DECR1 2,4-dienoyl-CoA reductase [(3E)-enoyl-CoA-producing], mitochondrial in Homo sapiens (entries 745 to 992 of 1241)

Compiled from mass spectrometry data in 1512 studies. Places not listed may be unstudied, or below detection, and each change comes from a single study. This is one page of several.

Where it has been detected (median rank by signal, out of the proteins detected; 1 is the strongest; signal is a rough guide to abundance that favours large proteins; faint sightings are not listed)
BLM cells: rank 1900 of 7700 (1 study)
alveoli: rank 810 of 1400 (1 study)
Caki-1 cells: rank 1100 of 2800 (2 studies, 810 to 1500)
HK-2 cells (Homo sapiens with Severe acute respiratory syndrome coronavirus 2): rank 1400 of 4300 (1 study)
SK-N-SH cells: rank 1300 of 3300 (1 study)
MD55A3 cells: rank 2000 of 7700 (1 study)
adipose-derived stem cells: rank 1200 of 3100 (1 study)
saliva: rank 770 of 1200 (1 study)
H9 embryonic stem cells: rank 1500 of 4600 (1 study)
PL-21 cells: rank 1700 of 5700 (1 study)
SUP-T1 cells: rank 1200 of 2700 (2 studies, 1100 to 1200)
coronary artery smooth muscle cells: rank 1400 of 3600 (2 studies, 1100 to 1600)
myoblasts (Homo sapiens with Zika virus): rank 1300 of 3300 (1 study)
PNT1A cells: rank 1600 of 5300 (1 study)
induced pluripotent stem cells: rank 1900 of 7000 (20 studies, middle half 1400 to 2400)
HPNE cells: rank 1600 of 4900 (1 study)
SNU-387 cells: rank 1800 of 6300 (2 studies, 1200 to 2500)
HCA2 fibroblasts: rank 1000 of 2000 (1 study)
293T cells (Homo sapiens with Severe acute respiratory syndrome coronavirus 2): rank 2000 of 7600 (1 study)
SK-HEP-1 cells: rank 1400 of 3600 (1 study)
uterine fluid: rank 1200 of 2400 (1 study)
P12-ICHIKAWA cells: rank 1400 of 3300 (1 study)
143B cells: rank 1600 of 4500 (1 study)
ECRF24 cells: rank 1400 of 3300 (1 study)
gastric tumor stroma: rank 930 of 1500 (1 study)
stem cell-derived cerebral organoids: rank 1800 of 5600 (1 study)
JeKo-1 cells: rank 1800 of 5500 (1 study)
hESC-derived organoids: rank 2000 of 7200 (1 study)
OVCAR-8 cells: rank 1900 of 6300 (2 studies, 1600 to 2200)
podocytes: rank 1200 of 2700 (2 studies, 1200 to 1300)
OV81.2 cells: rank 2100 of 7200 (1 study)
RD cells (Homo sapiens with Enterovirus A71): rank 1200 of 2600 (1 study)
infrarenal aorta: rank 1200 of 2300 (1 study)
AC16 cells (Homo sapiens with Severe acute respiratory syndrome coronavirus 2): rank 1600 of 4400 (1 study)
tear fluid: rank 1300 of 2800 (4 studies, 1100 to 1500)
SK-N-SH cells (Homo sapiens with Japanese encephalitis virus): rank 1400 of 3200 (1 study)
placenta: rank 980 of 1600 (3 studies, 600 to 1000)
WM-266-4 cells: rank 1200 of 2500 (1 study)
SK-MEL-239 cells: rank 1700 of 4700 (1 study)
SQ20B cells: rank 1400 of 3200 (1 study)
HLE-B3 cells: rank 1700 of 4600 (1 study)
SiHa cells: rank 940 of 1400 (1 study)
NCH82 cells: rank 1300 of 2600 (1 study)
pancreatic stroma: rank 1100 of 2000 (1 study)
LX-2 cells: rank 2100 of 7300 (2 studies, 2000 to 2300)
HEK293T cells: rank 1800 of 5300 (33 studies, middle half 1300 to 2300)
prostate tumor xenograft: rank 970 of 1500 (1 study)
BJ fibroblasts: rank 1300 of 2500 (1 study)
SiHa cells (Homo sapiens with Human papillomavirus type 16): rank 1600 of 3900 (1 study)
2102Ep cells: rank 1400 of 3200 (1 study)
bile: rank 1200 of 2000 (2 studies, 1000 to 1300)
SK-N-SH cells (Homo sapiens with West Nile virus): rank 1400 of 3200 (1 study)
IMR-32 cells: rank 1400 of 3200 (1 study)
TIG-3 cells: rank 2100 of 6700 (1 study)
osteosarcoma cells: rank 2200 of 7100 (1 study)
SW480 cells: rank 2100 of 6700 (6 studies, 1500 to 2700)
pancreatic tumor stroma: rank 1100 of 1900 (1 study)
293T cells: rank 1900 of 5400 (2 studies, 1900 to 2000)
HMEC-1 cells: rank 1500 of 3300 (1 study)
pancreatic ductal adenocarcinoma cells: rank 1000 of 1400 (1 study)
KCNR cells: rank 2500 of 8700 (1 study)
JSQ-3 cells: rank 1500 of 3300 (1 study)
SU.86.86 cells: rank 2400 of 7900 (1 study)
Patu-T cells: rank 1400 of 2800 (1 study)
1BR3-hTERT cells: rank 2300 of 7400 (1 study)
SCC-25 cells: rank 1500 of 3300 (1 study)
HEK293 cells: rank 2100 of 6200 (28 studies, middle half 1600 to 2600)
HT-1080 cells: rank 1900 of 5000 (5 studies, 1100 to 2900)
spleen: rank 1600 of 3200 (1 study)
HD-MB03 cells: rank 1800 of 4300 (2 studies, 1700 to 1900)
trigeminal ganglion: rank 1300 of 2300 (1 study)
A1847 cells: rank 1900 of 4400 (1 study)
carotid artery: rank 1300 of 2200 (1 study)
C1R cells: rank 1400 of 2200 (1 study)
Mast97 cells: rank 2700 of 8700 (1 study)
MAST109 cells: rank 2700 of 8700 (1 study)
SUIT-2.028 cells: rank 1200 of 1700 (1 study)
ACHN cells: rank 1700 of 3400 (1 study)
ChiPS4 cells: rank 1800 of 3900 (1 study)
ALL-SIL cells: rank 1700 of 3300 (1 study)
HaCaT cells (Homo sapiens with Human alphaherpesvirus 1): rank 2300 of 5800 (1 study)
AGS cells: rank 2200 of 5300 (3 studies, 2100 to 3300)
OE33 cells: rank 2100 of 4600 (2 studies, 1900 to 2200)
NCI-H1650 cells: rank 1800 of 3300 (1 study)
femoral artery: rank 1900 of 3600 (1 study)
BxPC-3 cells: rank 1800 of 3300 (3 studies, 910 to 1800)
triple-negative breast cancer cells: rank 1500 of 2300 (1 study)
iPSC-derived cardiomyocyte differentiation culture: rank 2100 of 4400 (1 study)
LM2 cells: rank 2700 of 7400 (1 study)
blood: rank 1900 of 3400 (1 study)
A673 cells: rank 2600 of 5900 (2 studies, 2200 to 3000)
A375R cells: rank 2500 of 5600 (1 study)
PeTa cells: rank 2100 of 3700 (1 study)
LUHMES cells: rank 2400 of 4700 (2 studies, 2300 to 2400)
WaGa cells (Homo sapiens with Merkel cell polyomavirus): rank 2200 of 4200 (1 study)
trophectoderm-like cells: rank 3400 of 8600 (1 study)
giant cell tumor of bone cells: rank 3100 of 7000 (1 study)
PLB-985 cells: rank 2800 of 5900 (1 study)
HFF cells infected with parasites (Toxoplasma gondii with Homo sapiens): rank 2400 of 4000 (1 study)
embryoid bodies: rank 3600 of 7200 (1 study)
Flp-In 293 cells: rank 3900 of 7700 (1 study)
naive pluripotent stem cells: rank 3000 of 4300 (1 study)
HEK293T cells (Homo sapiens with Severe acute respiratory syndrome coronavirus 2): rank 3600 of 5200 (1 study)
T-REx-293 cells: rank 5600 of 8900 (1 study)

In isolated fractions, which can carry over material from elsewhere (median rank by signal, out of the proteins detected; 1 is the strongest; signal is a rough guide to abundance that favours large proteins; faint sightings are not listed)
liver, low-speed pellet: rank 73 of 3600 (1 study)
K562 cells, mitochondria: rank 69 of 3100 (1 study)
liver, microsomes: rank 88 of 3800 (1 study)
K562 cells, mitochondria soluble fraction: rank 67 of 2200 (1 study)
adipocytes, mitochondria: rank 74 of 2000 (1 study)
liver, mitochondria: rank 41 of 480 (1 study)
PC-3 cells, membranes: rank 140 of 4600 (1 study)
liver, RIPA-soluble fraction: rank 100 of 2200 (1 study)
hippocampus, RIPA buffer extract: rank 140 of 4200 (1 study)
kidney tubulointerstitium, cellular fraction: rank 100 of 2000 (1 study)
glomerulus, cellular fraction: rank 120 of 2300 (1 study)
engineered vascular tissue, soluble extract: rank 230 of 8100 (1 study)
MCF7 cells, membrane and organelle fraction: rank 110 of 1800 (1 study)
liver, S9 fraction: rank 81 of 850 (1 study)
SK-BR-3 cells, membranes: rank 160 of 2500 (1 study)
HepG2 cells, mitochondria: rank 140 of 1700 (1 study)
glioblastoma cells, mitochondria-associated membranes: rank 300 of 7500 (1 study)
skeletal muscle, mitochondria-enriched fraction: rank 120 of 1100 (1 study)
substantia nigra, synaptosomes: rank 120 of 1100 (1 study)
fibroblasts, mitochondria: rank 200 of 2300 (1 study)
U2OS cells, mitochondrial membranes: rank 280 of 3600 (1 study)
metastatic melanoma tissue, extracellular vesicles: rank 370 of 6000 (1 study)
IMR-90 cells, soluble fraction: rank 420 of 7100 (1 study)
SH-SY5Y cells, mitochondria: rank 280 of 3000 (1 study)
MDS-L cells, nucleus: rank 250 of 2400 (1 study)
IMR-90 cells, insoluble fraction: rank 440 of 7300 (1 study)
gastric mucus, mucus: rank 180 of 970 (1 study)
blood plasma, extracellular vesicles: rank 290 of 2500 (3 studies, 210 to 460)
engineered vascular tissue, ECM-enriched extract (guanidine): rank 520 of 7800 (1 study)
cingulate gyrus, sarkosyl-insoluble fraction: rank 200 of 1100 (1 study)
kidney organoids, cellular fraction: rank 390 of 4100 (1 study)
PC-3 cells, extracellular vesicles: rank 380 of 3600 (1 study)
BLaER1 cells, chromatin: rank 440 of 4800 (1 study)
foreskin fibroblasts, cytoplasm: rank 490 of 5900 (1 study)
HCT116 cells, nucleus: rank 400 of 3700 (2 studies, 330 to 470)
HCT116 cells, mitochondria: rank 300 of 1900 (2 studies, 110 to 490)
fibroblasts, organelles: rank 590 of 6700 (1 study)
MCF7 cells, nucleus: rank 230 of 980 (1 study)
glomerulus, extracellular matrix-enriched fraction: rank 240 of 1100 (1 study)
frontal cortex, aggregate-depleted supernatant: rank 290 of 1500 (1 study)
white matter, extracellular vesicles: rank 440 of 3500 (1 study)
HAP1 cells, mitochondria: rank 400 of 2700 (1 study)
brain, extracellular matrix: rank 270 of 1200 (1 study)
primary hepatocytes, culture medium: rank 240 of 870 (1 study)
kidney tubulointerstitium, extracellular matrix-enriched fraction: rank 320 of 1500 (1 study)
Brodmann area 39 cortex, sarkosyl-insoluble fraction: rank 290 of 1200 (1 study)
spinal cord, synaptoneurosomes: rank 620 of 5500 (1 study)
KE-37 cells, centrosomes: rank 460 of 3000 (1 study)
kidney organoids, extracellular matrix: rank 500 of 3500 (1 study)
liver, RIPA-insoluble fraction: rank 340 of 1600 (1 study)
MDA-MB-231 cells, nucleus: rank 590 of 4600 (1 study)
KBM-7 cells, chromatin: rank 510 of 3200 (1 study)
cerebral cortex, synaptoneurosomes: rank 660 of 5400 (1 study)
U2OS cells, mitochondria-enriched membranes: rank 570 of 3900 (1 study)
U2OS cells, mitochondria: rank 420 of 2100 (1 study)
DOK cells, migrasomes: rank 440 of 2300 (1 study)
fibroblasts, organelles (Homo sapiens with Murine respirovirus): rank 760 of 6700 (1 study)
umbilical vein endothelial cells, mitochondria (Homo sapiens with Acinetobacter baumannii): rank 470 of 2600 (1 study)
trophectoderm stem cells, nanovesicles: rank 420 of 2100 (1 study)
myeloma plasma cells, cell surface: rank 450 of 2000 (1 study)
MOLM-13 cells, mitochondria: rank 460 of 2100 (1 study)
lung, soluble fraction: rank 480 of 2300 (1 study)
fibroblasts, mitochondria-enriched membranes: rank 570 of 3100 (1 study)
breast adipose tissue, extracellular vesicles: rank 500 of 2300 (1 study)
SH-SY5Y cells, cell surface: rank 500 of 2300 (1 study)
HEK293T cells, mitochondria: rank 550 of 2800 (3 studies, 520 to 760)
LAPC-4 cells, extracellular vesicles: rank 790 of 5600 (1 study)
angular gyrus, Sarkosyl-soluble fraction: rank 670 of 4000 (1 study)
RPE1 cells, chromatin: rank 740 of 4600 (1 study)
iPSC-derived cardiac fibroblast matrix, decellularized extracellular matrix: rank 830 of 5700 (1 study)
brain microvascular endothelial cells, extracellular vesicles: rank 590 of 2900 (1 study)
MCF-12F cells, mitochondria: rank 510 of 2100 (1 study)
KOPN-8 cells, cell surface: rank 520 of 2100 (1 study)
fibroblasts, nucleus: rank 920 of 6600 (1 study)
T47D cells, mitochondria: rank 520 of 2100 (1 study)
pancreatic cancer cell lines, cell surface: rank 690 of 3600 (1 study)
BV-173 cells, cell surface: rank 580 of 2500 (1 study)
K562 cells, mitochondria insoluble fraction: rank 610 of 2700 (1 study)
LNCaP cells, extracellular vesicles: rank 730 of 3800 (1 study)
U2OS cells, microtubule-enriched residue: rank 640 of 2800 (1 study)
fibroblasts, nucleus (Homo sapiens with Murine respirovirus): rank 980 of 6600 (1 study)
H1299 cells, nuclear inclusions: rank 700 of 3300 (1 study)
skin, amyloid fibril extract: rank 520 of 1900 (1 study)
RS4;11 cells, cell surface: rank 630 of 2600 (1 study)
SUP-B15 cells, cell surface: rank 600 of 2300 (1 study)
BEAS-2B cells, nucleus: rank 760 of 3600 (1 study)
TOM-1 cells, cell surface: rank 620 of 2300 (1 study)
umbilical vein endothelial cells, mitochondria: rank 710 of 2900 (1 study)
cerebral cortex, microvessels: rank 1100 of 6100 (1 study)
HCT116 cells, membranes: rank 840 of 3800 (1 study)
HCT116 cells, cytoplasm: rank 810 of 3200 (1 study)
MIA PaCa-2 cells, membranes: rank 680 of 2300 (1 study)
SEM cells, cell surface: rank 700 of 2400 (1 study)
L363 cells, cell surface: rank 790 of 3000 (1 study)
hippocampus, lysis buffer extract: rank 980 of 4300 (1 study)
EBV B lymphoblastoid cells, cell surface: rank 780 of 2700 (1 study)
retinal pigment epithelium, mitochondria-enriched fraction: rank 970 of 4100 (1 study)
RPMI 8226 cells, cell surface: rank 880 of 3400 (1 study)
bronchial epithelial cells, mucus: rank 960 of 4000 (1 study)
pancreatic cancer cell lines, nucleus: rank 810 of 2800 (1 study)
virions (Human betaherpesvirus 5 with Homo sapiens): rank 820 of 2800 (1 study)
SK-N-BE(2)-C cells, plasma membrane: rank 1100 of 4900 (1 study)
iPSC-derived cortical neurons, insoluble fraction: rank 950 of 3200 (1 study)
vascular smooth muscle cells, extracellular vesicles: rank 1000 of 3900 (1 study)
A549 cells, late endosomes (Homo sapiens with Influenza A virus): rank 1400 of 7200 (1 study)
HEK293 cells, nucleoplasm: rank 1100 of 4000 (1 study)
K562 cells, lysosomal insoluble fraction: rank 1100 of 3600 (1 study)
angular gyrus, sarkosyl-insoluble fraction: rank 2000 of 7500 (1 study)
A549 cells, early endosomes (Homo sapiens with Influenza A virus): rank 2100 of 7400 (1 study)

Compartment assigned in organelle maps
mitochondrion: U2OS cells, NCI-H1975 cells, NCI-H2009 cells, MRC-5 cells, fibroblasts, HFFF2 cells, liver, HEK293 cells, THP-1 cells, iPSC-CMs, CFBE41o- cells, A549 cells

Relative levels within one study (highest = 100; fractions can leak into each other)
SK-BR-3 cells 100, MCF7 cells 34, HCC1569 cells 32, LCC2 cells 31, down to HCC1187 cells 17
HCC1419 cells 100, MCF7 cells 47, HCC1143 cells 45, MDA-MB-157 cells 44, down to BT-20 cells 22
HCC1599 cells 100, HCC2157 cells 91, HCC1937 cells 66, BT-549 cells 53, down to SUM185PE cells 30
cortical neurons 100, neural progenitor cells 47, induced pluripotent stem cells 21
hepatocytes 100, Kupffer cells 17, hepatic stellate cells 3, liver sinusoidal endothelial cells 2
foreskin fibroblasts 100, induced pluripotent stem cells 29, embryoid bodies 28
RKO cells 100, HT-29 cells 29, induced pluripotent stem cells 22
foreskin fibroblasts 100, embryoid bodies 53, embryonic stem cells 44
foreskin fibroblasts 100, embryoid bodies 65, embryonic stem cells 46
KG-1 cells 100, MOLM-13 cells 84, MM1 cells 75, HEL92.1.7 cells 57, down to PLB-985 cells 5
SH-4 cells 100, SK-MEL-1 cells 97, SK-MEL-3 cells 66, RPMI-7951 cells 65, down to A375 cells 38
697 cells 100, RCH-ACV cells 97, LC4-1 cells 79, COG-LL-402h cells 78, down to Jurkat cells 29
TT cells 100, KYSE-270 cells 42, SU.86.86 cells 17
foreskin fibroblasts 100, embryonic stem cells 21, 2102Ep cells 11
SK-BR-3 cells membranes 100, Caco-2 cells membranes 11, PNT2 cells membranes 8
NUGC cells 100, MKN cells 46
HUVEC 100, iPSC-derived endothelial cells 91, induced pluripotent stem cells 20
fractions of trophectoderm stem cells: nanovesicles 100, whole 59, extracellular vesicles 16
CAL-33 cells 100, SK-N-AS cells 89, Jurkat cells 63, HEK293T cells 43
RPE1 cells 100, U2OS cells 70, HCT116 cells 62, HEK293T cells 29
Hep3B cells 100, SNU-182 cells 94, HuH-1 cells 60, PLC/PRF/5 cells 56, down to HLE cells 11
MCF7 cells 100, K562 cells 94, NCI-H2030 cells 90, LPS141 cells 49, down to BLM cells 25
AsPC-1 cells 100, HPAC cells 83, Panc 10.05 cells 60, SW1990 cells 51, down to MIA PaCa-2 cells 22
RKO cells 100, GAMG cells 80, HepG2 cells 56, Jurkat cells 50, down to HEK293 cells 6
Hep3B cells 100, SNU-182 cells 94, HuH-1 cells 60, PLC/PRF/5 cells 56, down to HLF cells 11
NCI-H1437 cells culture medium 100, NCI-H1975 cells culture medium 75, NCI-H23 cells culture medium 22
PANC-1 and stellate cell co-culture 100, PANC-1 cells 96, pancreatic stellate cells 11
KURAMOCHI cells 100, IGROV1 cells 88, OVSAHO cells 73, SK-OV-3 cells 63, down to JHOC-5 cells 25
bone marrow reticulocytes 100
MCF10A cells 100, BT-549 cells 45, MDA-MB-231 cells 27
fractions of HEK293T cells: REEP5-positive ER membrane vesicles 100, microsomes 12, whole 11
fractions of MDA-MB-231 cells: motile vesicles 100, blebbisomes 55, large extracellular vesicles 8, small extracellular vesicles 8

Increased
human 1BR3-hTERT immortalized fibroblasts; 6 Gy irradiation (48 h) vs untreated, in PBRM1 knockout cells: 1.5x (n=2)
human 22Rv1 prostate cancer cells vs human RWPE-1 benign prostate epithelial cells; 22Rv1 prostate cancer cells vs benign RWPE-1 cells, both in MEM: 2.1x (n=3)